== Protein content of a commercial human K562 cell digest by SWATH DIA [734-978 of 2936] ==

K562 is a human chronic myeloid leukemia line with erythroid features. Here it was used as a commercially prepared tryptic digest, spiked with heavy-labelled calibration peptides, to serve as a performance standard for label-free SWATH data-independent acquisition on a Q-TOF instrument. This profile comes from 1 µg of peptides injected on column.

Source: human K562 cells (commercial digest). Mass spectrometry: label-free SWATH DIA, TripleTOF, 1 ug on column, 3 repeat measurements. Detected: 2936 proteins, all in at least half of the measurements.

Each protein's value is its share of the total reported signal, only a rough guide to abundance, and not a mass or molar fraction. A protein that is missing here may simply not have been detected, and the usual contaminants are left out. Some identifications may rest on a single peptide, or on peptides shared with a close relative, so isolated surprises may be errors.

Symbol	Name	Abundance (ppm)
TRA2A	Transformer-2 protein homolog alpha	290
PLEC	Plectin	290
YTHDF2	YTH domain-containing family protein 2	290
CKAP5	Cytoskeleton-associated protein 5	290
NRAS	GTPase NRas	290
FKBP4	Peptidyl-prolyl cis-trans isomerase FKBP4	290
COPB2	Coatomer subunit beta'	290
API5	Apoptosis inhibitor 5	290
UBE2I	SUMO-conjugating enzyme UBC9	290
RFC2	Replication factor C subunit 2	290
SLC25A1	Tricarboxylate transport protein, mitochondrial	290
CIAPIN1	Anamorsin	290
NUP98	Nuclear pore complex protein Nup98-Nup96	290
AIFM1	Apoptosis-inducing factor 1, mitochondrial	290
ERH	Enhancer of rudimentary homolog	290
PGM3	Phosphoacetylglucosamine mutase	290
PSMC1	26S proteasome regulatory subunit 4	290
PHF6	PHD finger protein 6	290
SART3	Spliceosome associated factor 3, U4/U6 recycling protein	290
FUBP3	Far upstream element-binding protein 3	290
DPY30	Protein dpy-30 homolog	290
ABCF1	ATP-binding cassette sub-family F member 1	290
HCCS	Holocytochrome c-type synthase	290
PRPF31	U4/U6 small nuclear ribonucleoprotein Prp31	290
PRRC2C	Protein PRRC2C	290
ENSA	Alpha-endosulfine	280
COX5B	Cytochrome c oxidase subunit 5B, mitochondrial	280
FHL3	Four and a half LIM domains protein 3	280
DDX23	Probable ATP-dependent RNA helicase DDX23	280
MTHFD1	C-1-tetrahydrofolate synthase, cytoplasmic	280
AIMP2	Aminoacyl tRNA synthase complex-interacting multifunctional protein 2	280
KIF5B	Kinesin-1 heavy chain	280
ISYNA1	Inositol-3-phosphate synthase 1	280
PPP1CC	Serine/threonine-protein phosphatase PP1-gamma catalytic subunit	280
CPSF3	Cleavage and polyadenylation specificity factor subunit 3	280
OCIAD1	OCIA domain-containing protein 1	280
HYOU1	Hypoxia up-regulated protein 1	280
SMARCC1	SWI/SNF complex subunit SMARCC1	280
CIRBP	Cold-inducible RNA-binding protein	280
ZNF207	BUB3-interacting and GLEBS motif-containing protein ZNF207	280
PDLIM1	PDZ and LIM domain protein 1	280
DECR1	2,4-dienoyl-CoA reductase [(3E)-enoyl-CoA-producing], mitochondrial	280
TUBA4A	Tubulin alpha-4A chain	280
DNAJC9	DnaJ homolog subfamily C member 9	280
RSL1D1	Ribosomal L1 domain-containing protein 1	280
SAMSN1	SAM domain-containing protein SAMSN-1	280
PCK2	Phosphoenolpyruvate carboxykinase [GTP], mitochondrial	280
WDR74	WD repeat-containing protein 74	280
SBDS	Ribosome maturation protein SBDS	280
SMC3	Structural maintenance of chromosomes protein 3	280
RPS10	Small ribosomal subunit protein eS10	280
EFHD2	EF-hand domain-containing protein D2	280
OTUB1	Ubiquitin thioesterase OTUB1	280
PHF5A	PHD finger-like domain-containing protein 5A	280
IQGAP1	Ras GTPase-activating-like protein IQGAP1	280
RDH13	Retinol dehydrogenase 13	280
SH3BGRL3	SH3 domain-binding glutamic acid-rich-like protein 3	280
BMS1	Ribosome biogenesis protein BMS1 homolog	280
CCAR1	Cell division cycle and apoptosis regulator protein 1	280
MPHOSPH10	U3 small nucleolar ribonucleoprotein protein MPP10	280
HARS1	Histidine--tRNA ligase, cytoplasmic	270
CORO1B	Coronin-1B	270
HCFC1	Host cell factor 1	270
SEC24C	Protein transport protein Sec24C	270
HEATR1	HEAT repeat-containing protein 1	270
ANK1	Ankyrin-1	270
PPP2R1B	Serine/threonine-protein phosphatase 2A 65 kDa regulatory subunit A beta isoform	270
ARPC4	Actin-related protein 2/3 complex subunit 4	270
NIP7	60S ribosome subunit biogenesis protein NIP7 homolog	270
LAP3	Cytosol aminopeptidase	270
ARHGEF1	Rho guanine nucleotide exchange factor 1	270
PSMB6	Proteasome subunit beta type-6	270
SRPK1	SRSF protein kinase 1	270
NMT1	Glycylpeptide N-tetradecanoyltransferase 1	270
STAG2	Cohesin subunit SA-2	270
ELOB	Elongin-B	270
BAG6	Large proline-rich protein BAG6	270
LYPLA1	Acyl-protein thioesterase 1	260
RPL7A	Large ribosomal subunit protein eL8	260
PQBP1	Polyglutamine-binding protein 1	260
SRP68	Signal recognition particle subunit SRP68	260
ZRANB2	Zinc finger Ran-binding domain-containing protein 2	260
PFDN6	Prefoldin subunit 6	260
HEMGN	Hemogen	260
DLAT	Dihydrolipoyllysine-residue acetyltransferase component of pyruvate dehydrogenase complex, mitochondrial	260
CDK2	Cyclin-dependent kinase 2	260
LIG1	DNA ligase 1	260
SEH1L	Nucleoporin SEH1	260
ERP29	Endoplasmic reticulum resident protein 29	260
MYL6	Myosin light polypeptide 6	260
MAGEB2	Melanoma-associated antigen B2	260
DNAJA3	DnaJ homolog subfamily A member 3, mitochondrial	260
TXNDC17	Thioredoxin domain-containing protein 17	260
RPIA	Ribose-5-phosphate isomerase	250
CNBP	CCHC-type zinc finger nucleic acid binding protein	250
PDAP1	28 kDa heat- and acid-stable phosphoprotein	250
ARHGDIA	Rho GDP-dissociation inhibitor 1	250
TPX2	Targeting protein for Xklp2	250
ECI1	Enoyl-CoA delta isomerase 1, mitochondrial	250
FARSA	Phenylalanine--tRNA ligase alpha subunit	250
CNN2	Calponin-2	250
MRPS22	Small ribosomal subunit protein mS22	250
ABHD14B	Putative protein-lysine deacylase ABHD14B	250
CTTN	Src substrate cortactin	250
DNMT1	DNA (cytosine-5)-methyltransferase 1	250
CTR9	RNA polymerase-associated protein CTR9 homolog	250
CCDC6	Coiled-coil domain-containing protein 6	250
UFD1	Ubiquitin recognition factor in ER-associated degradation protein 1	250
TRIP6	Thyroid receptor-interacting protein 6	250
GSN	Gelsolin	250
GRHPR	Glyoxylate reductase/hydroxypyruvate reductase	250
PWP2	Periodic tryptophan protein 2 homolog	250
NUP85	Nuclear pore complex protein Nup85	250
PPM1F	Protein phosphatase 1F	250
DNAJB1	DnaJ homolog subfamily B member 1	250
THOC3	THO complex subunit 3	250
PRP4K	Serine/threonine-protein kinase PRP4 homolog	250
ATP6V1F	V-type proton ATPase subunit F	250
BOP1	Ribosome biogenesis protein BOP1	250
NUP62	Nuclear pore glycoprotein p62	250
LTV1	Protein LTV1 homolog	250
MYDGF	Myeloid-derived growth factor	250
PRKCB	Protein kinase C beta type	250
NAP1L1	Nucleosome assembly protein 1-like 1	250
EIF2B2	Translation initiation factor eIF2B subunit beta	250
ZPR1	Zinc finger protein ZPR1	240
GRPEL1	GrpE protein homolog 1, mitochondrial	240
CSK	Tyrosine-protein kinase CSK	240
IPO4	Importin-4	240
ZC3HAV1	Zinc finger CCCH-type antiviral protein 1	240
EXOSC9	Exosome complex component RRP45	240
ANP32B	Acidic leucine-rich nuclear phosphoprotein 32 family member B	240
SEPTIN2	Septin-2	240
MAPRE2	Microtubule-associated protein RP/EB family member 2	240
EDC4	Enhancer of mRNA-decapping protein 4	240
GEMIN5	Gem-associated protein 5	240
UTP18	U3 small nucleolar RNA-associated protein 18 homolog	240
MRE11	Double-strand break repair protein MRE11	240
TSR1	Pre-rRNA-processing protein TSR1 homolog	240
CSTF2	Cleavage stimulation factor subunit 2	240
RHOT2	Mitochondrial Rho GTPase 2	240
PPIF	Peptidyl-prolyl cis-trans isomerase F, mitochondrial	240
PPP1R8	Nuclear inhibitor of protein phosphatase 1	240
HMGA1	High mobility group protein HMG-I/HMG-Y	240
BPNT1	3'(2'),5'-bisphosphate nucleotidase 1	240
TXLNA	Alpha-taxilin	230
FLNB	Filamin-B	230
POLR2H	DNA-directed RNA polymerases I, II, and III subunit RPABC3	230
EXOSC7	Exosome complex component RRP42	230
RPS15	Small ribosomal subunit protein uS19	230
PGLS	6-phosphogluconolactonase	230
TARDBP	TAR DNA-binding protein 43	230
SF3B6	Splicing factor 3B subunit 6	230
DNAJC8	DnaJ homolog subfamily C member 8	230
UBE2S	Ubiquitin-conjugating enzyme E2 S	230
PRPF4	U4/U6 small nuclear ribonucleoprotein Prp4	230
HAT1	Histone acetyltransferase type B catalytic subunit	230
RPRD1B	Regulation of nuclear pre-mRNA domain-containing protein 1B	230
NGDN	Neuroguidin	230
GSTK1	Glutathione S-transferase kappa 1	230
CPSF7	Cleavage and polyadenylation specificity factor subunit 7	230
PAFAH1B1	Platelet-activating factor acetylhydrolase IB subunit beta	230
PBK	Lymphokine-activated killer T-cell-originated protein kinase	230
PUS7	Pseudouridylate synthase 7 homolog	230
RDX	Radixin	230
UBR4	E3 ubiquitin-protein ligase UBR4	230
LAMTOR1	Ragulator complex protein LAMTOR1	230
ALDH9A1	4-trimethylaminobutyraldehyde dehydrogenase	230
ATP6V1A	V-type proton ATPase catalytic subunit A	230
BUD31	Protein BUD31 homolog	230
ARCN1	Coatomer subunit delta	230
DDX56	Probable ATP-dependent RNA helicase DDX56	230
NUP205	Nuclear pore complex protein Nup205	230
ZNRD2	Protein ZNRD2	230
ACACA	Acetyl-CoA carboxylase 1	230
IGF2BP3	Insulin-like growth factor 2 mRNA-binding protein 3	230
PFDN5	Prefoldin subunit 5	220
SAR1A	Small COPII coat GTPase SAR1A	220
POLR1C	DNA-directed RNA polymerases I and III subunit RPAC1	220
ELOC	Elongin-C	220
GFUS	GDP-L-fucose synthase	220
ZNF326	DBIRD complex subunit ZNF326	220
MFAP1	Microfibrillar-associated protein 1	220
COX4I1	Cytochrome c oxidase subunit 4 isoform 1, mitochondrial	220
SAFB2	Scaffold attachment factor B2	220
UBTF	Nucleolar transcription factor 1	220
ADK	Adenosine kinase	220
DNTTIP2	Deoxynucleotidyltransferase terminal-interacting protein 2	220
TRRAP	Transformation/transcription domain-associated protein	220
UBE2O	(E3-independent) E2 ubiquitin-conjugating enzyme	220
ACY1	Aminoacylase-1	220
APEH	Acylamino-acid-releasing enzyme	220
PGM2	Phosphopentomutase	220
SEPHS1	Selenide, water dikinase 1	220
CLNS1A	Methylosome subunit pICln	220
SUGT1	Protein SGT1 homolog	220
GLUL	Glutamine synthetase	220
GDI1	Rab GDP dissociation inhibitor alpha	220
LSM12	Protein LSM12	220
VTA1	Vacuolar protein sorting-associated protein VTA1 homolog	220
HGH1	Protein HGH1 homolog	220
DDX27	Probable ATP-dependent RNA helicase DDX27	220
UQCR10	Cytochrome b-c1 complex subunit 9	220
UBAC1	Ubiquitin-associated domain-containing protein 1	220
NCAPD2	Condensin complex subunit 1	220
COPG1	Coatomer subunit gamma-1	220
EMG1	Ribosomal RNA small subunit methyltransferase NEP1	220
SART1	U4/U6.U5 tri-snRNP-associated protein 1	220
MYBBP1A	Myb-binding protein 1A	220
SMC1A	Structural maintenance of chromosomes protein 1A	220
PRPS2	Ribose-phosphate pyrophosphokinase 2	220
ALDH1B1	Aldehyde dehydrogenase X, mitochondrial	220
DHX30	ATP-dependent RNA helicase DHX30	220
RBM25	RNA-binding protein 25	210
STAT5A	Signal transducer and activator of transcription 5A	210
CDC42	Cell division control protein 42 homolog	210
EXOSC10	Exosome complex component 10	210
SNRPA	U1 small nuclear ribonucleoprotein A	210
HSPBP1	Hsp70-binding protein 1	210
SDF2L1	Stromal cell-derived factor 2-like protein 1	210
RBM17	Splicing factor 45	210
CCDC86	Coiled-coil domain-containing protein 86	210
NSF	Vesicle-fusing ATPase	210
MAGEC1	Melanoma-associated antigen C1	210
NOL6	Nucleolar protein 6	210
TRIP13	Pachytene checkpoint protein 2 homolog	210
CCDC124	Coiled-coil domain-containing protein 124	210
PSMD10	26S proteasome non-ATPase regulatory subunit 10	210
SRSF7	Serine/arginine-rich splicing factor 7	210
EIF4E	Eukaryotic translation initiation factor 4E	210
UTP14A	U3 small nucleolar RNA-associated protein 14 homolog A	210
UBE2T	Ubiquitin-conjugating enzyme E2 T	210
DCTN1	Dynactin subunit 1	210
UQCRH	Cytochrome b-c1 complex subunit 6, mitochondrial	210
NIFK	MKI67 FHA domain-interacting nucleolar phosphoprotein	210
COMT	Catechol O-methyltransferase	210
QNG1	Queuosine 5'-phosphate N-glycosylase/hydrolase	210
LAS1L	Ribosomal biogenesis protein LAS1L	210
GFM1	Elongation factor G, mitochondrial	210
SLC3A2	Amino acid transporter heavy chain SLC3A2	210
EXOSC6	Exosome complex component MTR3	210
DYNC1I2	Cytoplasmic dynein 1 intermediate chain 2	210
SYMPK	Symplekin	210
TXNDC5	Thioredoxin domain-containing protein 5	210
TFG	Protein TFG	210